**vit-4 (Vitellogenin-4), Caenorhabditis elegans**

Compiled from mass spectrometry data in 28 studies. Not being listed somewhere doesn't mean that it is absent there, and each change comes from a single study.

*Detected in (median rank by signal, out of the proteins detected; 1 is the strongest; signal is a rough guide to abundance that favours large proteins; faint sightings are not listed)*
- gonad — rank 2 of 2500 (1 study)
- intestine — rank 3 of 2100 (1 study)
- germline — rank 5 of 720 (1 study)
- gravid adult — rank 58 of 3400 (1 study)
- adult worm — rank 87 of 2100 (1 study)
- whole animal — rank 140 of 3300 (4 studies, 32 to 330)
- whole organism — rank 170 of 3800 (7 studies, 43 to 880)
- young adult — rank 100 of 1100 (3 studies, 2 to 660)
- whole body — rank 220 of 4900 (8 studies, middle half 59 to 300)
- embryo — rank 180 of 1900 (1 study)
- whole worm — rank 300 of 1400 (1 study)

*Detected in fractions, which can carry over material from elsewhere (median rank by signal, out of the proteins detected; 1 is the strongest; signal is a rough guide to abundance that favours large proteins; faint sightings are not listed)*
- whole animal, polysomes — rank 96 of 2900 (1 study)
- whole animal, insoluble fraction — rank 260 of 3900 (1 study)

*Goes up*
- adult day 10 vs adult day 1 — single whole adult Caenorhabditis elegans worms — 13-fold (n=10)
- adult day 5 vs adult day 1 — single whole adult Caenorhabditis elegans worms — 15-fold (n=11)
- day 15 vs day 1 of adulthood, wild type — whole adult C. elegans worms — 1.8-fold (n=4)
- adult day 12 vs adult day 2, both control RNAi — whole adult Caenorhabditis elegans worms fed E. coli HT115 — 6.4-fold (n=5)

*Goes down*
- mobility class C vs mobility class A — single whole aged Caenorhabditis elegans worms — 4.3-fold (n=10)
- mobility class C vs mobility class B — single whole aged Caenorhabditis elegans worms — 4.5-fold (n=10)
- GCN1 mutant vs wild type, young — polysome fraction of Caenorhabditis elegans — 2.5-fold (n=3)
- day 6 vs day 0, wild type — insoluble protein aggregates from Caenorhabditis elegans — 3.3-fold (n=3)
- daf-2(e1370) vs wild type, both at day 15 of adulthood — whole adult C. elegans worms — 2-fold (n=4)
- tif-1A RNAi vs control RNAi at adult day 12 — whole adult Caenorhabditis elegans worms fed E. coli HT115 — 4.1-fold (n=5)
- rpn-6 RNAi vs empty vector RNAi — whole day 5 adult Caenorhabditis elegans worms — 1.8-fold (n=3)
- 200 µg/mL silica nanoparticles vs water mock control — whole 4-day-old adult Caenorhabditis elegans EG1285 unc-47p::GFP GABAergic reporter worms — 3.6-fold (n=6)
- metformin (100 mM) vs untreated, in wild-type worms — whole wild-type Caenorhabditis elegans worms grown on E. coli — 3-fold (n=3)
- D76N β2-microglobulin expression vs control strain — whole day-5 adult Caenorhabditis elegans (smg-1 background strain PD8120) grown at 25°C — 2.1-fold (n=3)

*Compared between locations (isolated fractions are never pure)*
- gonad vs intestine, single-worm tissue — Caenorhabditis elegans — 1.9-fold lower (n=6)
- gonad vs intestine, tissue pooled from five worms — Caenorhabditis elegans — 2.2-fold lower (n=4)